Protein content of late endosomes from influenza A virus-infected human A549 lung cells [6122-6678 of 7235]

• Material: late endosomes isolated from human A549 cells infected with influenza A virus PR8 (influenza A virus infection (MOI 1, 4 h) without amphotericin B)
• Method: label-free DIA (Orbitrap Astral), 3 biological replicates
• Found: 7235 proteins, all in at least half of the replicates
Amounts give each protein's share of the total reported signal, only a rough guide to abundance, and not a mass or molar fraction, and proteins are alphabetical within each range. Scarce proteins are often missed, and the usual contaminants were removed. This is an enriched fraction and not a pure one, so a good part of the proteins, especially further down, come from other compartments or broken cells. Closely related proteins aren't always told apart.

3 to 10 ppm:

| Gene | Accession |
| --- | --- |
| A8K3C1 | A8K3C1 |
| AAR2 | Q9Y312 |
| ABCA5 | Q8WWZ7 |
| ABCA7 | Q8IZY2 |
| ABCD1 | P33897 |
| ABHD2 | P08910 |
| ACOT11 | Q8WXI4 |
| ACSF2 | Q96CM8 |
| ACTMAP | Q5BKX5 |
| ADAM23 | O75077 |
| ADO | Q96SZ5 |
| AFAP1L2 | Q8N4X5 |
| AGPAT4 | Q9NRZ5 |
| AJUBA | Q96IF1 |
| AKAP8L | Q9ULX6 |
| ALDH1L2 | Q3SY69 |
| ALPK2 | Q86TB3 |
| AMBRA1 | Q9C0C7 |
| AMOTL1 | Q8IY63 |
| AMY1B/AMY1C/AMY1A | P0DTE7 |
| ANAPC4 | Q9UJX5 |
| ANAPC5 | Q9UJX4 |
| ANKRD16 | Q6P6B7 |
| ANKRD33B | A6NCL7 |
| ARAP3 | Q8WWN8 |
| ARHGAP23 | Q9P227 |
| ARHGAP29 | Q52LW3 |
| ARL6 | Q9H0F7 |
| ARMC5 | Q96C12 |
| ASAP2 | O43150 |
| ATE1 | O95260 |
| ATF6 | P18850 |
| ATP10A | O60312 |
| AURKB | Q96GD4 |
| B4DDK4 | B4DDK4 |
| B4DW02 | B4DW02 |
| B4E2V3 | B4E2V3 |
| B7Z3Y2 | B7Z3Y2 |
| BAMBI | Q13145 |
| BAZ2A | Q9UIF9 |
| BBS2 | Q9BXC9 |
| BCL3 | P20749 |
| BIN3 | Q9NQY0 |
| BMP4 | P12644 |
| BTBD7 | Q9P203 |
| BUB1 | O43683 |
| C1orf122 | Q6ZSJ8 |
| C2orf72 | A6NCS6 |
| CAAP1 | Q9H8G2 |
| CACUL1 | Q86Y37 |
| CADM2 | Q8N3J6 |
| CAMKK2 | Q96RR4 |
| CASP6 | P55212 |
| CBLL1 | Q75N03 |
| CBS | P35520 |
| CBX4 | O00257 |
| CBY1 | Q9Y3M2 |
| CCDC120 | Q96HB5 |
| CCDC127 | Q96BQ5 |
| CCDC85C | A6NKD9 |
| CCDC88C | Q9P219 |
| CDK4 | P11802 |
| CDKN2AIP | Q9NXV6 |
| CENPH | Q9H3R5 |
| CENPS | Q8N2Z9 |
| CEP120 | Q8N960 |
| CEP20 | Q96NB1 |
| CETN3 | O15182 |
| CHD2 | O14647 |
| CHI3L1 | P36222 |
| CHPF | Q8IZ52 |
| CHRNA5 | P30532 |
| CHST10 | O43529 |
| CHTF18 | Q8WVB6 |
| CIRBP | Q14011 |
| CISD3 | P0C7P0 |
| CLIC3 | O95833 |
| CMTR1 | Q8N1G2 |
| COG3 | Q96JB2 |
| COL14A1 | Q05707 |
| COL4A1 | P02462 |
| COMMD1 | Q8N668 |
| CPAP | Q9HC77 |
| CRACR2A | Q9BSW2 |
| CRMP1 | Q14194 |
| CSGALNACT2 | Q8N6G5 |
| CYP1B1 | Q16678 |
| CYP4F2 | P78329 |
| DCK | P27707 |
| DCPS | Q96C86 |
| DCUN1D5 | Q9BTE7 |
| DDX28 | Q9NUL7 |
| DDX50 | Q9BQ39 |
| DDX55 | Q8NHQ9 |
| DDX59 | Q5T1V6 |
| DDX60 | Q8IY21 |
| DEPDC5 | O75140 |
| DGKE | P52429 |
| DIP2A | Q14689 |
| DIPK1B | Q5VUD6 |
| DKFZp686H16220 | Q5HYL3 |
| DKK3 | Q9UBP4 |
| DPY30 | Q9C005 |
| DPYD | Q12882 |
| DUS2 | Q9NX74 |
| DUSP14 | O95147 |
| DYNC2H1 | Q8NCM8 |
| DYNC2I2 | Q96EX3 |
| EHD3 | Q9NZN3 |
| EHMT1 | Q9H9B1 |
| EIF1AD | Q8N9N8 |
| EIF4G3 | O43432 |
| ELOA | Q14241 |
| ELOVL7 | A1L3X0 |
| EML3 | Q32P44 |
| EMSY | Q7Z589 |
| EP300 | Q09472 |
| EPHA3 | P29320 |
| EPHA4 | P54764 |
| ERCC1 | P07992 |
| ESCO2 | Q56NI9 |
| EVI5 | O60447 |
| EVL | Q9UI08 |
| EXOSC8 | Q96B26 |
| FAM83G | A6ND36 |
| FBXL20 | Q96IG2 |
| FBXO28 | Q9NVF7 |
| FBXO7 | Q9Y3I1 |
| FBXW11 | Q9UKB1 |
| FBXW9 | Q5XUX1 |
| FCHSD1 | Q86WN1 |
| FGD1 | P98174 |
| FGFR3 | P22607 |
| FGFR4 | P22455 |
| FMR1 | Q06787 |
| FNDC3A | Q9Y2H6 |
| FRMD3 | A2A2Y4 |
| FUT10 | Q6P4F1 |
| GAS6 | Q14393 |
| GASK1B | Q6UWH4 |
| GATM | P50440 |
| GBP2 | P32456 |
| GDPD5 | Q8WTR4 |
| GEMIN6 | Q8WXD5 |
| GID8 | Q9NWU2 |
| GINS1 | Q14691 |
| GINS4 | Q9BRT9 |
| GIT2 | Q14161 |
| GLDC | P23378 |
| GMEB1 | Q9Y692 |
| GNB1L | Q9BYB4 |
| GNPTG | Q9UJJ9 |
| GPC4 | O75487 |
| GPRIN3 | Q6ZVF9 |
| GRAMD4 | Q6IC98 |
| GRB7 | Q14451 |
| GTF2H4 | Q92759 |
| GTPBP2 | Q9BX10 |
| HDAC7 | Q8WUI4 |
| HECW1 | Q76N89 |
| HIKESHI | Q53FT3 |
| HLA-DRA | P01903 |
| HNRNPH2 | P55795 |
| HOMER1 | Q86YM7 |
| HS6ST2 | Q96MM7 |
| HUS1 | O60921 |
| HYAL2 | Q12891 |
| IFI16 | Q16666 |
| IFRD2 | Q12894 |
| IFT27 | Q9BW83 |
| IFT46 | Q9NQC8 |
| IGFBP6 | P24592 |
| IGFBP7 | Q16270 |
| IKBKE | Q14164 |
| ILKAP | Q9H0C8 |
| IMPACT | Q9P2X3 |
| INTS10 | Q9NVR2 |
| INTS11 | Q5TA45 |
| INTS4 | Q96HW7 |
| INVS | Q9Y283 |
| IPO13 | O94829 |
| IRAK4 | Q9NWZ3 |
| IRF5 | Q13568 |
| IRS2 | Q9Y4H2 |
| ISCA2 | Q86U28 |
| IWS1 | Q96ST2 |
| JAG2 | Q9Y219 |
| JMJD6 | Q6NYC1 |
| KALRN | O60229 |
| KCTD12 | Q96CX2 |
| KCTD18 | Q6PI47 |
| KCTD9 | Q7L273 |
| KHK | P50053 |
| KIAA0753 | Q2KHM9 |
| KIF1C | O43896 |
| KIF20A | O95235 |
| KLHL7 | Q8IXQ5 |
| KLHL8 | Q9P2G9 |
| KLK5 | Q9Y337 |
| KPNA4 | O00629 |
| KSR1 | Q8IVT5 |
| KTI12 | Q96EK9 |
| L1RE1 | Q9UN81 |
| L3MBTL2 | Q969R5 |
| LARGE1 | O95461 |
| LARS2 | Q15031 |
| LDAF1 | Q96B96 |
| LEO1 | Q8WVC0 |
| LIMD1 | Q9UGP4 |
| LMLN | Q96KR4 |
| LMOD3 | Q0VAK6 |
| LRFN4 | Q6PJG9 |
| LRRK2 | Q5S007 |
| LTBP3 | Q9NS15 |
| LTBR | P36941 |
| LYAR | Q9NX58 |
| LYPD1 | Q8N2G4 |
| LZIC | Q8WZA0 |
| LZTFL1 | Q9NQ48 |
| LZTR1 | Q8N653 |
| MACO1 | Q8N5G2 |
| MAGI2 | Q86UL8 |
| MAP2K7 | O14733 |
| MAP3K12 | Q12852 |
| MAP3K6 | O95382 |
| MAP3K7 | O43318 |
| MAP4K5 | Q9Y4K4 |
| MAPK11 | Q15759 |
| MAPRE3 | Q9UPY8 |
| MAPT | P10636 |
| MARCHF7 | Q9H992 |
| MAST4 | O15021 |
| MATN2 | O00339 |
| MBLAC1 | A4D2B0 |
| MDGA1 | Q8NFP4 |
| MECP2 | P51608 |
| MED12 | Q93074 |
| MED15 | Q96RN5 |
| MED23 | Q9ULK4 |
| MED27 | Q6P2C8 |
| MED4 | Q9NPJ6 |
| METTL2B | Q6P1Q9 |
| METTL3 | Q86U44 |
| MFN1 | Q8IWA4 |
| MICALL2 | Q8IY33 |
| MICU2 | Q8IYU8 |
| MIDEAS | Q6PJG2 |
| MKRN2 | Q9H000 |
| MLLT11 | Q13015 |
| MMTAG2 | Q9BU76 |
| MOB2 | Q70IA6 |
| MOB3A | Q96BX8 |
| MRPL21 | Q7Z2W9 |
| MRPL28 | Q13084 |
| MRPL34 | Q9BQ48 |
| MRPL55 | Q7Z7F7 |
| MRPS11 | P82912 |
| MRPS18B | Q9Y676 |
| MRPS2 | Q9Y399 |
| MSI2 | Q96DH6 |
| MTPAP | Q9NVV4 |
| MUC13 | Q9H3R2 |
| MVB12B | Q9H7P6 |
| MYL6B | P14649 |
| MYO9A | B2RTY4 |
| MZT2B | Q6NZ67 |
| NAA40 | Q86UY6 |
| NAB2 | Q15742 |
| NAPRT | Q6XQN6 |
| NARS2 | Q96I59 |
| NAV3 | Q8IVL0 |
| NBEA | Q8NFP9 |
| NCAPG2 | Q86XI2 |
| NCOA7 | Q8NI08 |
| NDUFAF5 | Q5TEU4 |
| NEIL2 | Q969S2 |
| NEMP2 | A6NFY4 |
| NEPRO | Q6NW34 |
| NFKBIA | P25963 |
| NFKBIB | Q15653 |
| NFYC | Q13952 |
| NKIRAS2 | Q9NYR9 |
| NLGN2 | Q8NFZ4 |
| NME7 | Q9Y5B8 |
| NMES1 | Q9C002 |
| NOGOC | A6XGP7 |
| NOL8 | Q76FK4 |
| NOP9 | Q86U38 |
| NOSIP | Q9Y314 |
| NPHP4 | O75161 |
| NPM3 | O75607 |
| NSD2 | O96028 |
| NUDT15 | Q9NV35 |
| NUDT19 | A8MXV4 |
| NUF2 | Q9BZD4 |
| NUS1 | Q96E22 |
| NVL | O15381 |
| NXN | Q6DKJ4 |
| OGFRL1 | Q5TC84 |
| OLFML1 | Q6UWY5 |
| OLFML3 | Q9NRN5 |
| OSBPL7 | Q9BZF2 |
| OXCT1 | P55809 |
| OXSM | Q9NWU1 |
| P2RY2 | P41231 |
| PARG | Q86W56 |
| PARP9 | Q8IXQ6 |
| PBX1 | P40424 |
| PCNX4 | Q63HM2 |
| PCSK1N | Q9UHG2 |
| PCSK6 | P29122 |
| PDLIM2 | Q96JY6 |
| PEX12 | O00623 |
| PHKA2 | P46019 |
| PHKG2 | P15735 |
| PHRF1 | Q9P1Y6 |
| PI4KB | Q9UBF8 |
| PIK3CB | P42338 |
| PINX1 | Q96BK5 |
| PLA2G4D | Q86XP0 |
| PLAT | P00750 |
| PLD5 | Q8N7P1 |
| PLEKHA2 | Q9HB19 |
| PLEKHA8P1/PLEKHA8 | O95397 |
| PLEKHG2 | Q9H7P9 |
| PLEKHN1 | Q494U1 |
| PLGRKT | Q9HBL7 |
| PLK2 | Q9NYY3 |
| PMS2 | P54278 |
| PNMA2 | Q9UL42 |
| PNO1 | Q9NRX1 |
| PODXL2 | Q9NZ53 |
| POLR3C | Q9BUI4 |
| POLR3F | Q9H1D9 |
| POP7 | O75817 |
| POTEKP | Q9BYX7 |
| PPM1F | P49593 |
| PPP1R16B | Q96T49 |
| PPP2R1B | P30154 |
| PPP2R2D | Q66LE6 |
| PPP2R5C | Q13362 |
| PPP4R1 | Q8TF05 |
| PPP4R3B | Q5MIZ7 |
| PRKAB1 | Q9Y478 |
| PRKACA | P17612 |
| PRKX | P51817 |
| PRR12 | Q9ULL5 |
| PTGR3 | Q8N4Q0 |
| PTMA | P06454 |
| PTPMT1 | Q8WUK0 |
| PTX3 | P26022 |
| PUM2 | Q8TB72 |
| PYCR1 | P32322 |
| PYCR3 | Q53H96 |
| R3HCC1 | Q9Y3T6 |
| R3HCC1L | Q7Z5L2 |
| RAB25 | P57735 |
| RABGAP1L | Q5R372 |
| RALGAPA1 | Q6GYQ0 |
| RAP1GAP | P47736 |
| RARS2 | Q5T160 |
| RASA3 | Q14644 |
| RASSF10 | A6NK89 |
| RASSF8 | Q8NHQ8 |
| RBM15B | Q8NDT2 |
| RBM19 | Q9Y4C8 |
| RBM24/RBM38 | Q9BX46 |
| RBSN | Q9H1K0 |
| RC3H1 | Q5TC82 |
| RELB | Q01201 |
| RFK | Q969G6 |
| RING1 | Q06587 |
| RIOK1 | Q9BRS2 |
| RIOX1 | Q9H6W3 |
| RMND1 | Q9NWS8 |
| RNASEH2B | Q5TBB1 |
| RND3 | P61587 |
| RNF10 | Q8N5U6 |
| RNF19B | Q6ZMZ0 |
| RNF26 | Q9BY78 |
| RNFT2 | Q96EX2 |
| RNGTT | O60942 |
| RP9 | Q8TA86 |
| RPP30 | P78346 |
| RPP38 | P78345 |
| RRP8 | O43159 |
| RSBN1L | Q6PCB5 |
| RSL24D1 | Q9UHA3 |
| RXRA | P19793 |
| RYK | P34925 |
| S1PR2 | O95136 |
| SAMD4B | Q5PRF9 |
| SAPCD2 | Q86UD0 |
| SBF2 | Q86WG5 |
| SCAF1 | Q9H7N4 |
| SCEL | O95171 |
| SCRN3 | Q0VDG4 |
| SDR39U1 | Q9NRG7 |
| SEC11C | Q9BY50 |
| SEC14L4 | Q9UDX3 |
| SEC24D | O94855 |
| SECTM1 | Q8WVN6 |
| SEMA3B | Q13214 |
| SENP1 | Q9P0U3 |
| SERPINB11 | Q96P15 |
| SESTD1 | Q86VW0 |
| SF3B5 | Q9BWJ5 |
| SFXN4 | Q6P4A7 |
| SGTB | Q96EQ0 |
| SH3BP5L | Q7L8J4 |
| SH3TC1 | Q8TE82 |
| SHROOM2 | Q13796 |
| SIPA1L2 | Q9P2F8 |
| SIRT2 | Q8IXJ6 |
| SLC23A1 | Q9UHI7 |
| SLC27A5 | Q9Y2P5 |
| SLC2A4 | P14672 |
| SLC31A1 | O15431 |
| SLC35D1 | Q9NTN3 |
| SLC8A1 | P32418 |
| SMAD3 | P84022 |
| SMAD5 | Q99717 |
| SMAD6 | O43541 |
| SMAP2 | Q8WU79 |
| SMC5 | Q8IY18 |
| SMG5 | Q9UPR3 |
| SMG6 | Q86US8 |
| SMG9 | Q9H0W8 |
| SMIM7 | Q9BQ49 |
| SMPD3 | Q9NY59 |
| SMURF1 | Q9HCE7 |
| SNCA | P37840 |
| SNRPA | P09012 |
| SORCS2 | Q96PQ0 |
| SOS1 | Q07889 |
| SPATA2 | Q9UM82 |
| SPATS2L | Q9NUQ6 |
| SPTB | P11277 |
| SRCAP | Q6ZRS2 |
| SSX2IP | Q9Y2D8 |
| STAG1 | Q8WVM7 |
| STAT2 | P52630 |
| STK32C | Q86UX6 |
| STMN3 | Q9NZ72 |
| STON2 | Q8WXE9 |
| STX11 | O75558 |
| STX1A | Q16623 |
| SUPT6H | Q7KZ85 |
| SYDE1 | Q6ZW31 |
| SYMPK | Q92797 |
| SYNE1 | Q8NF91 |
| SYTL1 | Q8IYJ3 |
| TAF15 | Q92804 |
| TAF2 | Q6P1X5 |
| TAF4 | O00268 |
| TAF6 | P49848 |
| TANGO6 | Q9C0B7 |
| TARS3 | A2RTX5 |
| TBC1D8 | O95759 |
| TBCC | Q15814 |
| TBXAS1 | P24557 |
| TCAP | O15273 |
| TDP2 | O95551 |
| TDRD7 | Q8NHU6 |
| TDRKH | Q9Y2W6 |
| TENM2 | Q9NT68 |
| TERF2 | Q15554 |
| TEX30 | Q5JUR7 |
| TIMELESS | Q9UNS1 |
| TIMM17B | O60830 |
| TIMM21 | Q9BVV7 |
| TJP2 | Q9UDY2 |
| TLE3 | Q04726 |
| TLR2 | O60603 |
| TMEM156 | Q8N614 |
| TMEM250 | H0YL14 |
| TMT1A | Q9H8H3 |
| TNNC1 | P63316 |
| TRIM33 | Q9UPN9 |
| TRMT6 | Q9UJA5 |
| TRNT1 | Q96Q11 |
| TSC1 | Q92574 |
| TSPAN33 | Q86UF1 |
| TSPAN7 | P41732 |
| TTC21B | Q7Z4L5 |
| TUBAL3 | A6NHL2 |
| TUBGCP5 | Q96RT8 |
| TULP3 | O75386 |
| TXNDC16 | Q9P2K2 |
| TXNIP | Q9H3M7 |
| UBA3 | Q8TBC4 |
| UBE2Q1 | Q7Z7E8 |
| UBR5 | O95071 |
| UIMC1 | Q96RL1 |
| UMOD | P07911 |
| UNC13D | Q70J99 |
| UNG | P13051 |
| UPK3BL1/UPK3BL2 | B0FP48 |
| URGCP | Q8TCY9 |
| UROD | P06132 |
| USH2A | O75445 |
| USP34 | Q70CQ2 |
| USP9Y | O00507 |
| VPS13B | Q7Z7G8 |
| VSIR | Q9H7M9 |
| WDCP | Q9H6R7 |
| WDFY2 | Q96P53 |
| WDR35 | Q9P2L0 |
| WDR4 | P57081 |
| WDR55 | Q9H6Y2 |
| WDR70 | Q9NW82 |
| WDR75 | Q8IWA0 |
| WIZ | O95785 |
| WNT7B | P56706 |
| XAB2 | Q9HCS7 |
| XKR8 | Q9H6D3 |
| XRCC1 | P18887 |
| YARS2 | Q9Y2Z4 |
| YRDC | Q86U90 |
| YY1 | P25490 |
| ZBTB11 | O95625 |
| ZC3HAV1L | Q96H79 |
| ZHX2 | Q9Y6X8 |
| ZMIZ2 | Q8NF64 |
| ZMYND8 | Q9ULU4 |
| ZNF146 | Q15072 |
| ZNF281 | Q9Y2X9 |
| ZNF346 | Q9UL40 |
| ZNF593 | O00488 |
| ZNF687 | Q8N1G0 |
| ZNHIT2 | Q9UHR6 |
| ZNHIT6 | Q9NWK9 |
| ZNRF1 | Q8ND25 |
| ZWILCH | Q9H900 |

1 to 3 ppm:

| Gene | Accession |
| --- | --- |
| ANKS1A | Q92625 |
| BTBD1 | Q9H0C5 |
| CCNDBP1 | O95273 |
| CEP192 | Q8TEP8 |
| DCAF5 | Q96JK2 |
| E2F4 | Q16254 |
| ERCC3 | P19447 |
| FAM76B | Q5HYJ3 |
| IFT22 | Q9H7X7 |
| IFT56 | A0AVF1 |
| ISY1 | Q9ULR0 |
| L3MBTL3 | Q96JM7 |
| LPIN2 | Q92539 |
| MCF2L | O15068 |
| NDUFC2 | O95298 |
| NSRP1 | Q9H0G5 |
| NUP42 | O15504 |
| PIK3AP1 | Q6ZUJ8 |
| PPP1R37 | O75864 |
| RNF181 | Q9P0P0 |
| RRP7A | Q9Y3A4 |
| SP100 | P23497 |
| XYLB | O75191 |